APZ42_011833 Methionine adenosyltransferase 2 subunit beta, Daphnia magna [A0A162SG50]

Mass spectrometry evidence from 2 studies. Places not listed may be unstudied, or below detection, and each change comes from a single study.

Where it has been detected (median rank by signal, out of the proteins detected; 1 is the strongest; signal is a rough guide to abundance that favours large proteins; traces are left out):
whole body; no. 1400 of 4400 (1 study)
gut; no. 1800 of 5000 (1 study)
whole organism; no. 1400 of 2300 (1 study)